# Mtfp1 Mitochondrial fission process protein 1, Rattus norvegicus [Q5XIG9]

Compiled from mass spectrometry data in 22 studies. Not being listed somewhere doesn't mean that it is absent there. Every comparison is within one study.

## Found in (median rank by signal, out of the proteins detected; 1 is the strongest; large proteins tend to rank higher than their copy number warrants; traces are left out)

- kidney tubules [no. 750 of 5900 (1 study)]
- glomerulus [no. 810 of 6200 (1 study)]
- left ventricle [no. 840 of 5400 (1 study)]
- heart [no. 830 of 4500 (4 studies, 420 to 2400)]
- right ventricle [no. 930 of 5300 (1 study)]
- atrial cardiomyocytes [no. 940 of 4400 (1 study)]
- heart left ventricle [no. 1000 of 3100 (2 studies, 660 to 1300)]
- right atrium [no. 2000 of 5700 (1 study)]
- frontal cortex [no. 2000 of 5800 (2 studies, 1300 to 2800)]
- primary hepatocytes [no. 1300 of 2200 (1 study)]
- left atrium [no. 2200 of 5600 (1 study)]
- liver [no. 2000 of 4100 (3 studies, 1900 to 2000)]
- cerebellum molecular layer [no. 2400 of 5100 (1 study)]
- hippocampus [no. 3200 of 8000 (3 studies, 1300 to 3400)]
- cerebellar white matter [no. 2600 of 4900 (1 study)]
- cultured neuronal cells [no. 4100 of 6300 (1 study)]
- primitive heart tube [no. 4500 of 7100 (1 study)]

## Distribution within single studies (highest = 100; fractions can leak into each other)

- left ventricle 100, right ventricle 76, right atrium 23, left atrium 16

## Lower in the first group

- Tbx18 transduction vs GFP transduction [neonatal rat ventricular myocytes in culture]: 1.4x (n=5)

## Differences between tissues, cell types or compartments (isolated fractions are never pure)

- left atrium vs left ventricle [heart tissue of rats]: 5.8x lower (n=3)
- right atrium vs right ventricle [heart tissue of rats]: 3.3x lower (n=3)